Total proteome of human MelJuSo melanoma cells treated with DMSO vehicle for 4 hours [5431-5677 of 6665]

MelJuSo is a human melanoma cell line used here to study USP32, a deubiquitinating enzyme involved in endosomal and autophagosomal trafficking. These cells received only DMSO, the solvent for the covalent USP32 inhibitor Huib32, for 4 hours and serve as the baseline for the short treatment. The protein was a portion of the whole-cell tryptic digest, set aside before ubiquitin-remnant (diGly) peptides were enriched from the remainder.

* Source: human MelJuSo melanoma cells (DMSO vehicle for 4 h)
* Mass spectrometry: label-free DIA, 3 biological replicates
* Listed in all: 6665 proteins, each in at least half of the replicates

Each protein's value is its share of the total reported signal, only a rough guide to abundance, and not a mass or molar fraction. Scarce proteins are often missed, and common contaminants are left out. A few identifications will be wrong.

| rank | symbol | protein | amount (ppm) | detected in |
| --- | --- | --- | --- | --- |
| 5431 | VPS52 | Vacuolar protein sorting-associated protein 52 homolog | 7.7 | 3/3 |
| 5432 | SETX | Probable helicase senataxin | 7.7 | 3/3 |
| 5433 | ACADS | Short-chain specific acyl-CoA dehydrogenase, mitochondrial | 7.7 | 3/3 |
| 5434 | GORASP1 | Golgi reassembly-stacking protein 1 | 7.7 | 3/3 |
| 5435 | IQSEC1 | IQ motif and SEC7 domain-containing protein 1 | 7.7 | 3/3 |
| 5436 | CLSTN1 | Calsyntenin-1 | 7.7 | 3/3 |
| 5437 | ZNF318 | Zinc finger protein 318 | 7.7 | 3/3 |
| 5438 | TAB3 | TGF-beta-activated kinase 1 and MAP3K7-binding protein 3 | 7.7 | 3/3 |
| 5439 | NCOA6 | Nuclear receptor coactivator 6 | 7.7 | 3/3 |
| 5440 | TNFAIP3 | Tumor necrosis factor alpha-induced protein 3 | 7.7 | 3/3 |
| 5441 | TGFBRAP1 | Transforming growth factor-beta receptor-associated protein 1 | 7.7 | 3/3 |
| 5442 | PPM1D | Protein phosphatase 1D | 7.7 | 3/3 |
| 5443 | UBE2F | NEDD8-conjugating enzyme UBE2F | 7.7 | 3/3 |
| 5444 | GPR108 | Protein GPR108 | 7.7 | 3/3 |
| 5445 | TGFBR2 | TGF-beta receptor type-2 | 7.7 | 3/3 |
| 5446 | CYREN | Cell cycle regulator of non-homologous end joining | 7.6 | 3/3 |
| 5447 | ZNF592 | Zinc finger protein 592 | 7.6 | 3/3 |
| 5448 | BANP | Protein BANP | 7.6 | 3/3 |
| 5449 | BNIP2 | BCL2/adenovirus E1B 19 kDa protein-interacting protein 2 | 7.6 | 3/3 |
| 5450 | ITFG2 | KICSTOR complex protein ITFG2 | 7.6 | 3/3 |
| 5451 | SURF1 | Surfeit locus protein 1 | 7.6 | 3/3 |
| 5452 | PHRF1 | PHD and RING finger domain-containing protein 1 | 7.6 | 3/3 |
| 5453 | GGNBP2 | Gametogenetin-binding protein 2 | 7.6 | 3/3 |
| 5454 | COX18 | Cytochrome c oxidase assembly protein COX18, mitochondrial | 7.6 | 3/3 |
| 5455 | ZFP36L1 | mRNA decay activator protein ZFP36L1 | 7.6 | 3/3 |
| 5456 | LYPD1 | Ly6/PLAUR domain-containing protein 1 | 7.6 | 3/3 |
| 5457 | BPHL | Serine hydrolase BPHL | 7.6 | 3/3 |
| 5458 | LRP1 | Prolow-density lipoprotein receptor-related protein 1 | 7.6 | 3/3 |
| 5459 | KAT2B | Histone acetyltransferase KAT2B | 7.6 | 3/3 |
| 5460 | MARS2 | Methionine--tRNA ligase, mitochondrial | 7.5 | 3/3 |
| 5461 | POMGNT2 | Protein O-linked-mannose beta-1,4-N-acetylglucosaminyltransferase 2 | 7.5 | 3/3 |
| 5462 | ATXN1L | Ataxin-1-like | 7.5 | 3/3 |
| 5463 | GPRIN1 | G protein-regulated inducer of neurite outgrowth 1 | 7.5 | 3/3 |
| 5464 | MED6 | Mediator of RNA polymerase II transcription subunit 6 | 7.5 | 3/3 |
| 5465 | TRIM5 | Tripartite motif-containing protein 5 | 7.5 | 3/3 |
| 5466 | ZFY/ZFX | Zinc finger Y-chromosomal protein | 7.5 | 3/3 |
| 5467 | ZNF609 | Zinc finger protein 609 | 7.5 | 3/3 |
| 5468 | FNBP1L | Formin-binding protein 1-like | 7.5 | 3/3 |
| 5469 | GSKIP | GSK3B-interacting protein | 7.5 | 3/3 |
| 5470 | RDH10 | Retinol dehydrogenase 10 | 7.5 | 3/3 |
| 5471 | RRN3 | RNA polymerase I-specific transcription initiation factor RRN3 | 7.5 | 3/3 |
| 5472 | MID1IP1 | Mid1-interacting protein 1 | 7.5 | 3/3 |
| 5473 | TMED3 | Transmembrane emp24 domain-containing protein 3 | 7.5 | 3/3 |
| 5474 | FAM117B | Protein FAM117B | 7.5 | 3/3 |
| 5475 | MED27 | Mediator of RNA polymerase II transcription subunit 27 | 7.5 | 3/3 |
| 5476 | PIGH | Phosphatidylinositol N-acetylglucosaminyltransferase subunit H | 7.5 | 3/3 |
| 5477 | IRAK4 | Interleukin-1 receptor-associated kinase 4 | 7.5 | 3/3 |
| 5478 | WDR7 | WD repeat-containing protein 7 | 7.5 | 3/3 |
| 5479 | RILPL1 | RILP-like protein 1 | 7.5 | 3/3 |
| 5480 | STX18 | Syntaxin-18 | 7.5 | 3/3 |
| 5481 | TMEM177 | Transmembrane protein 177 | 7.5 | 3/3 |
| 5482 | ORMDL2 | ORM1-like protein 2 | 7.4 | 3/3 |
| 5483 | UBXN2A | UBX domain-containing protein 2A | 7.4 | 3/3 |
| 5484 | PRKRIP1 | PRKR-interacting protein 1 | 7.4 | 3/3 |
| 5485 | SHISA4 | Protein shisa-4 | 7.4 | 3/3 |
| 5486 | SFT2D3 | Vesicle transport protein SFT2C | 7.4 | 3/3 |
| 5487 | RAP1A | Ras-related protein Rap-1A | 7.4 | 3/3 |
| 5488 | SPAG1 | Sperm-associated antigen 1 | 7.4 | 3/3 |
| 5489 | HPSE | Heparanase | 7.4 | 3/3 |
| 5490 | GOLGA1 | Golgin subfamily A member 1 | 7.3 | 3/3 |
| 5491 | FAS | Tumor necrosis factor receptor superfamily member 6 | 7.3 | 2/3 |
| 5492 | KDM5B | Lysine-specific demethylase 5B | 7.3 | 3/3 |
| 5493 | AP5S1 | AP-5 complex subunit sigma-1 | 7.3 | 3/3 |
| 5494 | MTMR10 | Myotubularin-related protein 10 | 7.3 | 3/3 |
| 5495 | CLSPN | Claspin | 7.3 | 3/3 |
| 5496 | GAS2L3 | GAS2-like protein 3 | 7.3 | 3/3 |
| 5497 | BMP2K | BMP-2-inducible protein kinase | 7.3 | 3/3 |
| 5498 | ARAF | Serine/threonine-protein kinase A-Raf | 7.3 | 3/3 |
| 5499 | ATP1A3 | Sodium/potassium-transporting ATPase subunit alpha-3 | 7.3 | 3/3 |
| 5500 | PIGO | GPI ethanolamine phosphate transferase 3, catalytic subunit | 7.3 | 3/3 |
| 5501 | CWC25 | Pre-mRNA-splicing factor CWC25 homolog | 7.3 | 3/3 |
| 5502 | ZBTB11 | Zinc finger and BTB domain-containing protein 11 | 7.3 | 3/3 |
| 5503 | FAM76B | Protein FAM76B | 7.3 | 3/3 |
| 5504 | CCDC61 | Centrosomal protein CCDC61 | 7.3 | 3/3 |
| 5505 | COMMD10 | COMM domain-containing protein 10 | 7.3 | 3/3 |
| 5506 | ARPIN | Arpin | 7.2 | 3/3 |
| 5507 | MICU1 | Calcium uptake protein 1, mitochondrial | 7.2 | 3/3 |
| 5508 | RBM15B | Putative RNA-binding protein 15B | 7.2 | 3/3 |
| 5509 | CCDC85B | Coiled-coil domain-containing protein 85B | 7.2 | 3/3 |
| 5510 | KAT8 | Histone acetyltransferase KAT8 | 7.2 | 3/3 |
| 5511 | NF1 | Neurofibromin | 7.2 | 3/3 |
| 5512 | NAGLU | Alpha-N-acetylglucosaminidase | 7.2 | 3/3 |
| 5513 | TMEM237 | Transmembrane protein 237 | 7.2 | 3/3 |
| 5514 | MAD2L1BP | MAD2L1-binding protein | 7.2 | 2/3 |
| 5515 | WDCP | WD repeat and coiled-coil-containing protein | 7.2 | 3/3 |
| 5516 | TUT1 | Speckle targeted PIP5K1A-regulated poly(A) polymerase | 7.2 | 3/3 |
| 5517 | ARHGAP21 | Rho GTPase-activating protein 21 | 7.2 | 3/3 |
| 5518 | AVEN | Cell death regulator Aven | 7.2 | 3/3 |
| 5519 | ZDHHC17 | Palmitoyltransferase ZDHHC17 | 7.1 | 3/3 |
| 5520 | SVIP | Small VCP/p97-interacting protein | 7.1 | 3/3 |
| 5521 | NFASC | Neurofascin | 7.1 | 3/3 |
| 5522 | DKK1 | Dickkopf-related protein 1 | 7.1 | 3/3 |
| 5523 | EPHB4 | Ephrin type-B receptor 4 | 7.1 | 3/3 |
| 5524 | MRPL42 | Large ribosomal subunit protein mL42 | 7.1 | 3/3 |
| 5525 | CALCOCO1 | Calcium-binding and coiled-coil domain-containing protein 1 | 7.1 | 3/3 |
| 5526 | KCNH8 | Voltage-gated delayed rectifier potassium channel KCNH8 | 7.1 | 3/3 |
| 5527 | PGK2 | Phosphoglycerate kinase 2 | 7.1 | 3/3 |
| 5528 | RFWD3 | E3 ubiquitin-protein ligase RFWD3 | 7.1 | 3/3 |
| 5529 | GEMIN7 | Gem-associated protein 7 | 7.1 | 3/3 |
| 5530 | XXYLT1 | Xyloside xylosyltransferase 1 | 7.1 | 3/3 |
| 5531 | RHOJ | Rho-related GTP-binding protein RhoJ | 7.1 | 3/3 |
| 5532 | TRIM3 | Tripartite motif-containing protein 3 | 7.1 | 3/3 |
| 5533 | DNAJC15 | DnaJ homolog subfamily C member 15 | 7.1 | 3/3 |
| 5534 | ZNF385A | Zinc finger protein 385A | 7.1 | 3/3 |
| 5535 | SCML2 | Sex comb on midleg-like protein 2 | 7.1 | 3/3 |
| 5536 | NOCT | Nocturnin | 7.1 | 3/3 |
| 5537 | PLEKHO2 | Pleckstrin homology domain-containing family O member 2 | 7.1 | 3/3 |
| 5538 | ZDHHC9 | Palmitoyltransferase ZDHHC9 | 7.1 | 3/3 |
| 5539 | RIC1 | Guanine nucleotide exchange factor subunit RIC1 | 7.1 | 3/3 |
| 5540 | AAMDC | Mth938 domain-containing protein | 7.1 | 3/3 |
| 5541 | SPG11 | Spatacsin | 7 | 3/3 |
| 5542 | PI4KB | Phosphatidylinositol 4-kinase beta | 7 | 3/3 |
| 5543 | EOLA1/EOLA2 | Protein EOLA1 | 7 | 3/3 |
| 5544 | CHPF2 | Chondroitin sulfate glucuronyltransferase | 7 | 3/3 |
| 5545 | VGF | Neurosecretory protein VGF | 7 | 3/3 |
| 5546 | YOD1 | Ubiquitin thioesterase OTU1 | 7 | 3/3 |
| 5547 | NFIB | Nuclear factor 1 B-type | 7 | 3/3 |
| 5548 | RPS6KA4 | Ribosomal protein S6 kinase alpha-4 | 7 | 3/3 |
| 5549 | ANKRD13A | Ankyrin repeat domain-containing protein 13A | 7 | 3/3 |
| 5550 | LTBR | Tumor necrosis factor receptor superfamily member 3 | 7 | 3/3 |
| 5551 | FKRP | Ribitol 5-phosphate transferase FKRP | 7 | 3/3 |
| 5552 | SLC27A1 | Long-chain fatty acid transport protein 1 | 6.9 | 3/3 |
| 5553 | TARBP2 | RISC-loading complex subunit TARBP2 | 6.9 | 3/3 |
| 5554 | TMEM209 | Transmembrane protein 209 | 6.9 | 3/3 |
| 5555 | BUB1 | Mitotic checkpoint serine/threonine-protein kinase BUB1 | 6.9 | 3/3 |
| 5556 | IFT74 | Intraflagellar transport protein 74 homolog | 6.9 | 3/3 |
| 5557 | CBX2 | Chromobox protein homolog 2 | 6.9 | 3/3 |
| 5558 | KLHL11 | Kelch-like protein 11 | 6.9 | 3/3 |
| 5559 | ZDHHC18 | Palmitoyltransferase ZDHHC18 | 6.9 | 3/3 |
| 5560 | LRP11 | Low-density lipoprotein receptor-related protein 11 | 6.9 | 3/3 |
| 5561 | SUFU | Suppressor of fused homolog | 6.9 | 3/3 |
| 5562 | BCAP29 | B-cell receptor-associated protein 29 | 6.9 | 3/3 |
| 5563 | TBC1D10A | TBC1 domain family member 10A | 6.8 | 3/3 |
| 5564 | LONRF2 | LON peptidase N-terminal domain and RING finger protein 2 | 6.8 | 3/3 |
| 5565 | TMUB1 | Transmembrane and ubiquitin-like domain-containing protein 1 | 6.8 | 3/3 |
| 5566 | ABCC5 | ATP-binding cassette sub-family C member 5 | 6.8 | 3/3 |
| 5567 | SNX11 | Sorting nexin-11 | 6.8 | 3/3 |
| 5568 | DHX34 | Probable ATP-dependent RNA helicase DHX34 | 6.8 | 3/3 |
| 5569 | ATAT1 | Alpha-tubulin N-acetyltransferase 1 | 6.8 | 3/3 |
| 5570 | ALKBH3 | Alpha-ketoglutarate-dependent dioxygenase alkB homolog 3 | 6.8 | 3/3 |
| 5571 | PDCD7 | Programmed cell death protein 7 | 6.8 | 3/3 |
| 5572 | TVP23B | Golgi apparatus membrane protein TVP23 homolog B | 6.8 | 3/3 |
| 5573 | WNT5A | Protein Wnt-5a | 6.8 | 3/3 |
| 5574 | CROT | Peroxisomal carnitine O-octanoyltransferase | 6.8 | 3/3 |
| 5575 | EDEM3 | ER degradation-enhancing alpha-mannosidase-like protein 3 | 6.8 | 3/3 |
| 5576 | DIAPH2 | Protein diaphanous homolog 2 | 6.7 | 3/3 |
| 5577 | ARSA | Arylsulfatase A | 6.7 | 3/3 |
| 5578 | SRSF8 | Serine/arginine-rich splicing factor 8 | 6.7 | 3/3 |
| 5579 | POLR3K | DNA-directed RNA polymerase III subunit RPC10 | 6.7 | 3/3 |
| 5580 | BUD13 | BUD13 homolog | 6.7 | 3/3 |
| 5581 | BRD3 | Bromodomain-containing protein 3 | 6.7 | 3/3 |
| 5582 | WDR83 | WD repeat domain-containing protein 83 | 6.7 | 3/3 |
| 5583 | LOXL2 | Lysyl oxidase homolog 2 | 6.7 | 3/3 |
| 5584 | D2HGDH | D-2-hydroxyglutarate dehydrogenase, mitochondrial | 6.7 | 3/3 |
| 5585 | SGCE | Epsilon-sarcoglycan | 6.7 | 3/3 |
| 5586 | SLC35F2 | Solute carrier family 35 member F2 | 6.7 | 3/3 |
| 5587 | HOXC10 | Homeobox protein Hox-C10 | 6.7 | 3/3 |
| 5588 | FHL3 | Four and a half LIM domains protein 3 | 6.7 | 3/3 |
| 5589 | TRAM1 | Translocating chain-associated membrane protein 1 | 6.7 | 3/3 |
| 5590 | NUMBL | Numb-like protein | 6.7 | 3/3 |
| 5591 | CERS6 | Ceramide synthase 6 | 6.6 | 3/3 |
| 5592 | SP1 | Transcription factor Sp1 | 6.6 | 3/3 |
| 5593 | IFT140 | Intraflagellar transport protein 140 homolog | 6.6 | 3/3 |
| 5594 | AEBP2 | Zinc finger protein AEBP2 | 6.6 | 3/3 |
| 5595 | COPZ2 | Coatomer subunit zeta-2 | 6.6 | 3/3 |
| 5596 | GFER | FAD-linked sulfhydryl oxidase ALR | 6.6 | 3/3 |
| 5597 | MAPKAPK3 | MAP kinase-activated protein kinase 3 | 6.6 | 3/3 |
| 5598 | CLK2 | Dual specificity protein kinase CLK2 | 6.6 | 3/3 |
| 5599 | BEND3 | BEN domain-containing protein 3 | 6.6 | 3/3 |
| 5600 | TRIP10 | Cdc42-interacting protein 4 | 6.6 | 3/3 |
| 5601 | CRCP | DNA-directed RNA polymerase III subunit RPC9 | 6.6 | 3/3 |
| 5602 | ANKRD49 | Ankyrin repeat domain-containing protein 49 | 6.5 | 3/3 |
| 5603 | CINP | Cyclin-dependent kinase 2-interacting protein | 6.5 | 3/3 |
| 5604 | C14orf119 | Uncharacterized protein C14orf119 | 6.5 | 3/3 |
| 5605 | HCFC2 | Host cell factor 2 | 6.5 | 3/3 |
| 5606 | ZC3H12C | Probable ribonuclease ZC3H12C | 6.5 | 3/3 |
| 5607 | NKTR | NK-tumor recognition protein | 6.5 | 3/3 |
| 5608 | PPP3CC | Serine/threonine-protein phosphatase 2B catalytic subunit gamma isoform | 6.5 | 3/3 |
| 5609 | TLE1/TLE3 | Transducin-like enhancer protein 1 | 6.5 | 3/3 |
| 5610 | TCF3 | Transcription factor E2-alpha | 6.5 | 3/3 |
| 5611 | LAMA1 | Laminin subunit alpha-1 | 6.5 | 3/3 |
| 5612 | POT1 | Protection of telomeres protein 1 | 6.5 | 3/3 |
| 5613 | INO80B | INO80 complex subunit B | 6.5 | 3/3 |
| 5614 | TPST1 | Protein-tyrosine sulfotransferase 1 | 6.5 | 3/3 |
| 5615 | ANGEL2 | Protein angel homolog 2 | 6.5 | 3/3 |
| 5616 | MRM2 | rRNA methyltransferase 2, mitochondrial | 6.4 | 3/3 |
| 5617 | CISD3 | CDGSH iron-sulfur domain-containing protein 3, mitochondrial | 6.4 | 3/3 |
| 5618 | DNAJC6 | Auxilin | 6.4 | 3/3 |
| 5619 | RELL1 | RELT-like protein 1 | 6.4 | 3/3 |
| 5620 | MICU2 | Calcium uptake protein 2, mitochondrial | 6.4 | 3/3 |
| 5621 | DENND6A | Protein DENND6A | 6.4 | 3/3 |
| 5622 | MSANTD4 | Myb/SANT-like DNA-binding domain-containing protein 4 | 6.4 | 3/3 |
| 5623 | SLC19A1 | Reduced folate transporter | 6.4 | 3/3 |
| 5624 | PAPOLG | Poly(A) polymerase gamma | 6.4 | 3/3 |
| 5625 | UBE2J1 | Ubiquitin-conjugating enzyme E2 J1 | 6.4 | 3/3 |
| 5626 | SOX5 | Transcription factor SOX-5 | 6.4 | 3/3 |
| 5627 | AKT3 | RAC-gamma serine/threonine-protein kinase | 6.4 | 3/3 |
| 5628 | CDK18 | Cyclin-dependent kinase 18 | 6.4 | 3/3 |
| 5629 | BRCA1 | Breast cancer type 1 susceptibility protein | 6.4 | 3/3 |
| 5630 | ARHGEF6 | Rho guanine nucleotide exchange factor 6 | 6.4 | 3/3 |
| 5631 | TREX1 | Three-prime repair exonuclease 1 | 6.4 | 3/3 |
| 5632 | ULK3 | Serine/threonine-protein kinase ULK3 | 6.4 | 3/3 |
| 5633 | ATPAF2 | ATP synthase mitochondrial F1 complex assembly factor 2 | 6.3 | 3/3 |
| 5634 | TAF1C | TATA box-binding protein-associated factor RNA polymerase I subunit C | 6.3 | 3/3 |
| 5635 | SLC67A1 | Solute carrier family 67 member A1 | 6.3 | 3/3 |
| 5636 | SRD5A3 | Polyprenal reductase | 6.3 | 3/3 |
| 5637 | SLC25A30 | Kidney mitochondrial carrier protein 1 | 6.3 | 3/3 |
| 5638 | IFT20 | Intraflagellar transport protein 20 homolog | 6.3 | 3/3 |
| 5639 | ZBTB14 | Zinc finger and BTB domain-containing protein 14 | 6.3 | 2/3 |
| 5640 | ABCD4 | Lysosomal cobalamin transporter ABCD4 | 6.3 | 3/3 |
| 5641 | STXBP4 | Syntaxin-binding protein 4 | 6.3 | 3/3 |
| 5642 | ISCA1 | Iron-sulfur cluster assembly 1 homolog, mitochondrial | 6.3 | 3/3 |
| 5643 | KHNYN | Protein KHNYN | 6.3 | 3/3 |
| 5644 | SIN3B | Paired amphipathic helix protein Sin3b | 6.3 | 3/3 |
| 5645 | CHD8 | Chromodomain-helicase-DNA-binding protein 8 | 6.2 | 3/3 |
| 5646 | TRNAU1AP | tRNA selenocysteine 1-associated protein 1 | 6.2 | 3/3 |
| 5647 | TOPORS | E3 ubiquitin-protein ligase Topors | 6.2 | 3/3 |
| 5648 | PLEKHA8 | Pleckstrin homology domain-containing family A member 8 | 6.2 | 3/3 |
| 5649 | PPP2R3A | Serine/threonine-protein phosphatase 2A regulatory subunit B'' subunit alpha | 6.2 | 3/3 |
| 5650 | POC5 | Centrosomal protein POC5 | 6.2 | 3/3 |
| 5651 | ACTR3B | Actin-related protein 3B | 6.2 | 3/3 |
| 5652 | QPCT | Glutaminyl-peptide cyclotransferase | 6.2 | 3/3 |
| 5653 | ISCU | Iron-sulfur cluster assembly enzyme ISCU | 6.2 | 3/3 |
| 5654 | DNMBP | Dynamin-binding protein | 6.2 | 3/3 |
| 5655 | UBAC2 | Ubiquitin-associated domain-containing protein 2 | 6.2 | 3/3 |
| 5656 | MAP2K6 | Dual specificity mitogen-activated protein kinase kinase 6 | 6.2 | 3/3 |
| 5657 | IRF2 | Interferon regulatory factor 2 | 6.2 | 3/3 |
| 5658 | SDE2 | Splicing regulator SDE2 | 6.2 | 3/3 |
| 5659 | ZC3H8 | Zinc finger CCCH domain-containing protein 8 | 6.2 | 3/3 |
| 5660 | GNAI1 | Guanine nucleotide-binding protein G(i) subunit alpha-1 | 6.2 | 3/3 |
| 5661 | NWD1 | NACHT domain- and WD repeat-containing protein 1 | 6.2 | 3/3 |
| 5662 | DPYD | Dihydropyrimidine dehydrogenase [NADP(+)] | 6.2 | 3/3 |
| 5663 | GXYLT2 | Glucoside xylosyltransferase 2 | 6.2 | 3/3 |
| 5664 | ZBTB40 | Zinc finger and BTB domain-containing protein 40 | 6.2 | 2/3 |
| 5665 | AHR | Aryl hydrocarbon receptor | 6.1 | 3/3 |
| 5666 | TMEM205 | Transmembrane protein 205 | 6.1 | 3/3 |
| 5667 | STX16 | Syntaxin-16 | 6.1 | 3/3 |
| 5668 | R3HCC1L | Coiled-coil domain-containing protein R3HCC1L | 6.1 | 3/3 |
| 5669 | GUCY1B1 | Guanylate cyclase soluble subunit beta-1 | 6.1 | 3/3 |
| 5670 | BRIP1 | Fanconi anemia group J protein | 6.1 | 3/3 |
| 5671 | PARS2 | Probable proline--tRNA ligase, mitochondrial | 6.1 | 3/3 |
| 5672 | MAP4K2 | Mitogen-activated protein kinase kinase kinase kinase 2 | 6.1 | 3/3 |
| 5673 | SOD2 | Superoxide dismutase [Mn], mitochondrial | 6.1 | 2/3 |
| 5674 | FBXO6 | F-box only protein 6 | 6.1 | 3/3 |
| 5675 | STXBP6 | Syntaxin-binding protein 6 | 6.1 | 3/3 |
| 5676 | VARS2 | Valine--tRNA ligase, mitochondrial | 6.1 | 3/3 |
| 5677 | RTTN | Rotatin | 6.1 | 3/3 |